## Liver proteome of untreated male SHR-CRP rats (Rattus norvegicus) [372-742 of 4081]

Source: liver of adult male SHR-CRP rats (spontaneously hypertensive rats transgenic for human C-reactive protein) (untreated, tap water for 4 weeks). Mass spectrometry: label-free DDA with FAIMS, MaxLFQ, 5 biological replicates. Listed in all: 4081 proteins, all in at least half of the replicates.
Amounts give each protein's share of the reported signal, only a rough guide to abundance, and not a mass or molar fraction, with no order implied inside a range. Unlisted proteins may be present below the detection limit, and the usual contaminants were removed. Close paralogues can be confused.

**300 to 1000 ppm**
gene,description
A1m,Alpha-1-macroglobulin
Aass,"Alpha-aminoadipic semialdehyde synthase, mitochondrial"
Abat,"4-aminobutyrate aminotransferase, mitochondrial"
Acad11,Acyl-CoA dehydrogenase family member 11
Acot2,"Acyl-coenzyme A thioesterase 2, mitochondrial"
Acss3,"Acyl-CoA synthetase short-chain family member 3, mitochondrial"
Acy1a,Aminoacylase-1A
Adh5,Alcohol dehydrogenase class-3
Adhfe1,"Hydroxyacid-oxoacid transhydrogenase, mitochondrial"
Afmid,Kynurenine formamidase
Alad,Delta-aminolevulinic acid dehydratase
Aldh1l2,10-formyltetrahydrofolate dehydrogenase
Anxa6,Annexin A6
Arf1/Arf3/Arf2,ADP-ribosylation factor 1
Arf4,ADP-ribosylation factor 4
Arhgdia,Rho GDP-dissociation inhibitor 1
Aspdh,Aspartate dehydrogenase domain-containing protein
Atp5me,"ATP synthase F(0) complex subunit e, mitochondrial"
Bhmt2,S-methylmethionine--homocysteine S-methyltransferase BHMT2
C1qbp,"Complement component 1 Q subcomponent-binding protein, mitochondrial"
Ca1,Carbonic anhydrase 1
Calm3/Calm2/Calm1,Calmodulin-3
Cap1,Adenylyl cyclase-associated protein 1
Cbs,Cystathionine beta-synthase
Cct6a,T-complex protein 1 subunit zeta
Cfl1,Cofilin-1
Chga,Chromogranin-A
Cisd1,CDGSH iron-sulfur domain-containing protein 1
Cltc,Clathrin heavy chain 1
Cmpk1,UMP-CMP kinase
Cndp2,Cytosolic non-specific dipeptidase
Cnpy2,Canopy FGF signaling regulator 2
Cox5b,"Cytochrome c oxidase subunit 5B, mitochondrial"
Cox6a1,"Cytochrome c oxidase subunit 6A1, mitochondrial"
Cox6b1,
Cpq,Carboxypeptidase Q
Cpt2,"Carnitine O-palmitoyltransferase 2, mitochondrial"
Cs,"Citrate synthase, mitochondrial"
Ctsb,Cathepsin B
Ctsc,Dipeptidyl peptidase 1
Ctsd,Cathepsin D
Cyp2b3,Cytochrome P450 2B3
Cyp2c7,Cytochrome P450 2C7
Dcxr,L-xylulose reductase
Ddah1,"N(G),N(G)-dimethylarginine dimethylaminohydrolase 1"
Dhrs4,Dehydrogenase/reductase SDR family member 4
Dpys,Dihydropyrimidinase
Dpysl2,Dihydropyrimidinase-related protein 2
Dstn,Destrin
Echdc2,Enoyl CoA hydratase domain containing 2
Eef1b2,Elongation factor 1-beta
Eef1d,Elongation factor 1-delta
Eef1g,Elongation factor 1-gamma
Eif4a1,RNA helicase
Eif5a,Eukaryotic translation initiation factor 5A-1
Esd,S-formylglutathione hydrolase
Ethe1,
Fabp5,Fatty acid-binding protein 5
Fahd1,"Oxaloacetate tautomerase FAHD1, mitochondrial"
Fgg,Fibrinogen gamma chain
Fmo1,Flavin-containing monooxygenase 1
Fmo3,Flavin-containing monooxygenase 3
Gamt,Guanidinoacetate N-methyltransferase
Ganab,Glucosidase II alpha subunit
Gckr,Glucokinase regulatory protein
Glyctk,Glycerate kinase
Gpd1l,Glycerol-3-phosphate dehydrogenase
Gpt,Alanine aminotransferase 1
Gss,Glutathione synthetase
H2az1,Histone H2A.Z
Hal,Histidine ammonia-lyase
Hao2,2-Hydroxyacid oxidase 2
Hmgcl,"Hydroxymethylglutaryl-CoA lyase, mitochondrial"
Hnrnpa3,Heterogeneous nuclear ribonucleoprotein A3
Hsd17b13,17-beta-hydroxysteroid dehydrogenase 13
Hyou1,Hypoxia up-regulated protein 1
Immt,MICOS complex subunit Mic60
Inmt,Indolethylamine N-methyltransferase
Iqgap2,IQ motif containing GTPase activating protein 2
Kynu,Kynureninase
Lactb,"Serine beta-lactamase-like protein LACTB, mitochondrial"
LOC100360573,40S ribosomal protein S12
LOC685596,Cytochrome b-c1 complex subunit 7
Marc1,
Mpc1,Mitochondrial pyruvate carrier 1
Mtarc2,Mitochondrial amidoxime reducing component 2
Mthfd1,"C-1-tetrahydrofolate synthase, cytoplasmic"
Ndufs1,"NADH-ubiquinone oxidoreductase 75 kDa subunit, mitochondrial"
Ndufs2,"NADH dehydrogenase [ubiquinone] iron-sulfur protein 2, mitochondrial"
Ndufv2,"NADH dehydrogenase [ubiquinone] flavoprotein 2, mitochondrial"
P56571,"ES1 protein homolog, mitochondrial"
Pbld,Phenazine biosynthesis-like domain-containing protein
Pccb,"Propionyl-CoA carboxylase beta chain, mitochondrial"
Pdha1,"Pyruvate dehydrogenase E1 component subunit alpha, somatic form, mitochondrial"
Phyh,"Phytanoyl-CoA dioxygenase, peroxisomal"
Pls3,Plastin-3
Pon1,Serum paraoxonase/arylesterase 1
Pon3,Serum paraoxonase/lactonase 3
Prdx2,Peroxiredoxin-2
Prpf19,Pre-mRNA-processing factor 19
Prxl2a,Peroxiredoxin-like 2A
Psma1,Proteasome subunit alpha type-1
Psma5,Proteasome subunit alpha type-5
Psma7,Proteasome subunit alpha type-7
Psmd13,26S proteasome non-ATPase regulatory subunit 13
Psme2,Proteasome activator complex subunit 2
Ptgr1,Prostaglandin reductase 1
Q5U2Q3,Ester hydrolase C11orf54 homolog
Q63010,Liver carboxylesterase B-1
Rab1A,Ras-related protein Rab-1A
Rap1b,Ras-related protein Rap-1b
Rbp1,Retinol-binding protein 1
RGD1309350,5-hydroxyisourate hydrolase
Rpl11,Large ribosomal subunit protein uL5
Rpl18a,Large ribosomal subunit protein eL20
Rpl19,Large ribosomal subunit protein eL19
Rpl28,Large ribosomal subunit protein eL28
Rpl34,Large ribosomal subunit protein eL34
Rpl36,Large ribosomal subunit protein eL36
Rpl5,Large ribosomal subunit protein uL18
Rpl9,Large ribosomal subunit protein uL6
Rplp0,Large ribosomal subunit protein uL10
Rps11,Small ribosomal subunit protein uS17
Rps17,Small ribosomal subunit protein eS17
Rps25,Small ribosomal subunit protein eS25
Rps27l,Small ribosomal subunit protein eS27-like
Rps3,Small ribosomal subunit protein uS3
Rps3a,Small ribosomal subunit protein eS1
Rps9,Small ribosomal subunit protein uS4
Sar1b,Small COPII coat GTPase SAR1B
Sart1,U4/U6.U5 tri-snRNP-associated protein 1
Sdhb,"Succinate dehydrogenase [ubiquinone] iron-sulfur subunit, mitochondrial"
Serpina3k,Serine protease inhibitor A3K
Sfxn1,Sideroflexin-1
Shmt2,Serine hydroxymethyltransferase
Slc25a15,Mitochondrial ornithine transporter 1
Slc25a20,Mitochondrial carnitine/acylcarnitine carrier protein
Slc27a2,Long-chain fatty acid transport protein 2
Snd1,Staphylococcal nuclease domain-containing protein 1
Sult1e1,Sulfotransferase 1E1
Tmed10,Transmembrane emp24 domain-containing protein 10
Tmed9,Transmembrane emp24 domain-containing protein 9
Tmem205,Transmembrane protein 205
Ttpa,Alpha-tocopherol transfer protein
Ttr,Transthyretin
Tuba4a,Tubulin alpha-4A chain
Tufm,"Elongation factor Tu, mitochondrial"
Uqcrfs1,"Cytochrome b-c1 complex subunit Rieske, mitochondrial"
Vapa,Vesicle-associated membrane protein-associated protein A
Vcl,Vinculin
Vti1b,Vesicle transport through interaction with t-SNAREs homolog 1B
Ywhag,14-3-3 protein gamma

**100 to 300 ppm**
gene,description
A0A0G2K950,
Aars1,"Alanine--tRNA ligase, cytoplasmic"
Acadsb,"Short/branched chain specific acyl-CoA dehydrogenase, mitochondrial"
Acox3,Peroxisomal acyl-coenzyme A oxidase 3
Acp1,Low molecular weight phosphotyrosine protein phosphatase
Acsf2,"Medium-chain acyl-CoA ligase ACSF2, mitochondrial"
Acsl5,Long-chain-fatty-acid--CoA ligase 5
Acsm2,"Acyl-coenzyme A synthetase ACSM2, mitochondrial"
Actr3,Actin-related protein 3
Acy3,N-acyl-aromatic-L-amino acid amidohydrolase (carboxylate-forming)
Adi1,Acireductone dioxygenase
Agl,Glycogen debranching enzyme
Agxt2,"Alanine--glyoxylate aminotransferase 2, mitochondrial"
Ahsg,Alpha-2-HS-glycoprotein
Aifm1,"Apoptosis-inducing factor 1, mitochondrial"
Aimp2,Aminoacyl tRNA synthase complex-interacting multifunctional protein 2
Ak3,"GTP:AMP phosphotransferase AK3, mitochondrial"
Akr7a3,Aldo-keto reductase family 7 member A3
Apoa1,Apolipoprotein A-I
Aprt,Adenine phosphoribosyltransferase
Arpc4,
Asgr1,Asialoglycoprotein receptor 1
Asgr2,Asialoglycoprotein receptor 2
Atl3,Atlastin-3
Atp1a1,Sodium/potassium-transporting ATPase subunit alpha-1
Auh,"Methylglutaconyl-CoA hydratase, mitochondrial"
Bcap31,
Bckdha,"2-oxoisovalerate dehydrogenase subunit alpha, mitochondrial"
Bckdhb,"2-oxoisovalerate dehydrogenase subunit beta, mitochondrial"
Bsg,Basigin
Calu,Calumenin
Cct2,T-complex protein 1 subunit beta
Cct3,T-complex protein 1 subunit gamma
Cct4,T-complex protein 1 subunit delta
Cct5,T-complex protein 1 subunit epsilon
Cct7,T-complex protein 1 subunit eta
Cct8,T-complex protein 1 subunit theta
Cmbl,Carboxymethylenebutenolidase homolog
Copb1,Coatomer subunit beta
Cox7a2,"Cytochrome c oxidase subunit 7A2, mitochondrial"
Cp,Ceruloplasmin
Cpt1a,"Carnitine O-palmitoyltransferase 1, liver isoform"
Crip2,Cysteine-rich protein 2
Crym,Ketimine reductase mu-crystallin
Cryz,Quinone oxidoreductase
Ctnnd1,Catenin delta 1
Ctsa,
Ctsh,Pro-cathepsin H
Ctsl,Procathepsin L
Cyb5b,Cytochrome b5 type B
Cyp27a1,"Sterol 26-hydroxylase, mitochondrial"
Cyp2c70,Cytochrome P450 2C70
Cyp2d3,Cytochrome P450 2D3
Cyp3a2,Cytochrome P450 3A2
Dbt,Dihydrolipoamide acetyltransferase component of pyruvate dehydrogenase complex
Dctn2,Dynactin subunit 2
Ddx1,ATP-dependent RNA helicase DDX1
Dhcr7,7-dehydrocholesterol reductase
Dhfr,Dihydrofolate reductase
Dnajb11,DnaJ homolog subfamily B member 11
Dnajc3,DnaJ homolog subfamily C member 3
Dpp3,Dipeptidyl peptidase 3
Eif2s3,"Eukaryotic translation initiation factor 2 subunit 3, X-linked"
Eif6,Eukaryotic translation initiation factor 6
Eprs1,Bifunctional glutamate/proline--tRNA ligase
Erp29,Endoplasmic reticulum resident protein 29
Erp44,
Fbxo38,F-box protein 38
Fga,Fibrinogen alpha chain
Fgb,Fibrinogen beta chain
Fkbp1a,Peptidyl-prolyl cis-trans isomerase FKBP1A
Fn1,Fibronectin
Fth1,Ferritin heavy chain
Galk1,Galactokinase
Galm,Galactose mutarotase
Gclm,Glutamate--cysteine ligase regulatory subunit
Gda,Guanine deaminase
Glo1,Lactoylglutathione lyase
Gls2,"Glutaminase liver isoform, mitochondrial"
Gsr,Glutathione reductase
Gstt1,Glutathione S-transferase theta-1
Gys2,"Glycogen [starch] synthase, liver"
H2afx,Histone H2A
Hdlbp,Vigilin
Hibch,"3-hydroxyisobutyryl-CoA hydrolase, mitochondrial"
Hmgb1,High mobility group protein B1
Hnrnpab,
Hnrnpd,Heterogeneous nuclear ribonucleoprotein D0
Hnrnpk,Heterogeneous nuclear ribonucleoprotein K
Hyi,Hydroxypyruvate isomerase
Igh-1a,Ig gamma-2B chain C region
Iqgap1,
Itpa,Inosine triphosphate pyrophosphatase
Lgals9,Galectin-9
Lhpp,Phospholysine phosphohistidine inorganic pyrophosphate phosphatase
Lman1,Protein ERGIC-53
Lman2,Lman2 protein
LOC683884,Acyl carrier protein
Lonp1,"Lon protease homolog, mitochondrial"
Macroh2a1,Core histone macro-H2A.1
Manf,Mesencephalic astrocyte-derived neurotrophic factor
Maoa,Amine oxidase [flavin-containing] A
Mccc1,"Methylcrotonoyl-CoA carboxylase subunit alpha, mitochondrial"
Mccc2,"Methylcrotonoyl-CoA carboxylase beta chain, mitochondrial"
Mcee,Methylmalonyl CoA epimerase
Mcu,Calcium uniporter protein
Mif,Macrophage migration inhibitory factor
Msn,Moesin
Mtrex,Exosome RNA helicase MTR4
Mug1,Murinoglobulin-1
Myh14,Myosin heavy chain 14
Naca,Nascent polypeptide associated complex subunit alpha
Nat1,Arylamine N-acetyltransferase 1
Ndufa10,"NADH dehydrogenase [ubiquinone] 1 alpha subcomplex subunit 10, mitochondrial"
Ndufa13,NADH dehydrogenase [ubiquinone] 1 alpha subcomplex subunit 13
Ndufa2,NADH dehydrogenase [ubiquinone] 1 alpha subcomplex subunit 2
Ndufa6,NADH dehydrogenase [ubiquinone] 1 alpha subcomplex subunit 6
Ndufa9,"NADH dehydrogenase [ubiquinone] 1 alpha subcomplex subunit 9, mitochondrial"
Ndufb11,"NADH dehydrogenase [ubiquinone] 1 beta subcomplex subunit 11, mitochondrial"
Ndufs3,"NADH dehydrogenase [ubiquinone] iron-sulfur protein 3, mitochondrial"
Ndufs4,"NADH dehydrogenase [ubiquinone] iron-sulfur protein 4, mitochondrial"
Ndufs6,"NADH dehydrogenase [ubiquinone] iron-sulfur protein 6, mitochondrial"
Nipsnap3b,Nipsnap homolog 3A (C. elegans)
Nme1,Nucleoside diphosphate kinase A
Nqo1,NAD(P)H dehydrogenase [quinone] 1
Nucb2,Nucleobindin-2
P01836,"Ig kappa chain C region, A allele"
Pabpc1,Polyadenylate-binding protein 1
Pak2,Serine/threonine-protein kinase PAK 2
Pcca,"Propionyl-CoA carboxylase alpha chain, mitochondrial"
Pcyt2,Ethanolamine-phosphate cytidylyltransferase
Pdhb,"Pyruvate dehydrogenase E1 component subunit beta, mitochondrial"
Pdia5,Protein disulfide-isomerase A5
Pgls,6-phosphogluconolactonase
Picalm,Phosphatidylinositol-binding clathrin assembly protein
Plec,Plectin
Pmpca,Mitochondrial-processing peptidase subunit alpha
Pnpo,Pyridoxine-5'-phosphate oxidase
Pon2,Serum paraoxonase/arylesterase 2
Ppa2,inorganic diphosphatase
Ppif,"Peptidyl-prolyl cis-trans isomerase F, mitochondrial"
Ppp2r1a,Protein phosphatase 2 scaffold subunit A alpha
Prdx3,"Thioredoxin-dependent peroxide reductase, mitochondrial"
Prkcsh,Glucosidase 2 subunit beta
Prpf38b,Pre-mRNA-splicing factor 38B
Psma2,Proteasome subunit alpha type-2
Psma4,Proteasome subunit alpha type-4
Psma6,Proteasome subunit alpha type-6
Psmb1,Proteasome subunit beta type-1
Psmb2,Proteasome subunit beta type-2
Psmb4,Proteasome subunit beta type-4
Psmd3,
Ptges3,Prostaglandin E synthase 3
Pxmp2,Peroxisomal membrane protein 2
Pym1,"PYM homolog 1, exon junction complex associated factor"
Qprt,Nicotinate-nucleotide pyrophosphorylase [carboxylating]
Rad23b,UV excision repair protein RAD23 homolog B
Ran,GTP-binding nuclear protein Ran
Rdx,Radixin
Ros1,Proto-oncogene tyrosine-protein kinase ROS
Rpl10,Large ribosomal subunit protein uL16
Rpl15,Large ribosomal subunit protein eL15
Rpl21,Large ribosomal subunit protein eL21
Rpl23,Large ribosomal subunit protein uL14
Rpl27a,Large ribosomal subunit protein uL15
Rpl35a,Large ribosomal subunit protein eL33
Rpl39,Large ribosomal subunit protein eL39
Rps10,Small ribosomal subunit protein eS10
Rps15,Small ribosomal subunit protein uS19
Rps21,Small ribosomal subunit protein eS21
Rps29,Small ribosomal subunit protein uS14
Rps5,Small ribosomal subunit protein uS7
Rtcb,RNA-splicing ligase RtcB homolog
Sec13,Protein SEC13 homolog
Sec14l2,SEC14-like protein 2
Sec61a1,Protein transport protein Sec61 subunit alpha isoform 1
Sec61b,
Shpk,
Slc25a11,Mitochondrial 2-oxoglutarate/malate carrier protein
Slc25a12,"Electrogenic aspartate/glutamate antiporter SLC25A12, mitochondrial"
Slc27a5,Long-chain fatty acid transport protein 5
Slc2a2,"Solute carrier family 2, facilitated glucose transporter member 2"
Slc4a1,Band 3 anion transport protein
Sptan1,"Spectrin alpha chain, non-erythrocytic 1"
Ssr1,Translocon-associated protein subunit alpha
St13,Hsc70-interacting protein
Stip1,Stress-induced-phosphoprotein 1
Sult2a2,Sulfotransferase 2A2
Sumo3,Small ubiquitin-related modifier 3
Tcp1,T-complex protein 1 subunit alpha
Tfam,"Transcription factor A, mitochondrial"
Tfg,"RCG52996, isoform CRA_a"
Tgm2,Protein-glutamine gamma-glutamyltransferase 2
Tln1,Talin 1
Tmed7,Transmembrane emp24 domain-containing protein 7
Tmt1a,Thiol methyltransferase 1A
Tor2a,Torsin-2A
Tpm2,Tropomyosin beta chain
Tpp1,Tripeptidyl-peptidase 1
Trap1,"Heat shock protein 75 kDa, mitochondrial"
Tuba1b,Tubulin alpha-1B chain
Tubb2a/Tubb2b,Tubulin beta-2A chain
Txn2,"Thioredoxin, mitochondrial"
Txnrd2,"Thioredoxin reductase 2, mitochondrial"
Uggt1,UDP-glucose:glycoprotein glucosyltransferase 1
Ugt2b37,UDP-glucuronosyltransferase 2B37
Uqcrh,"Cytochrome b-c1 complex subunit 6, mitochondrial"
Uqcrq,Cytochrome b-c1 complex subunit 8
Uso1,General vesicular transport factor p115
Ust5r,Integral membrane transport protein UST5r
Vdac3,Non-selective voltage-gated ion channel VDAC3
Vim,Vimentin
Vps13c,Vacuolar protein sorting 13 homolog C
Vps13d,Vacuolar protein sorting 13 homolog D
Wars1,"Tryptophan--tRNA ligase, cytoplasmic"
Xdh,Xanthine dehydrogenase/oxidase
Xylb,Xylulose kinase
Ybx1,Y-box-binding protein 1
Ywhab,14-3-3 protein beta/alpha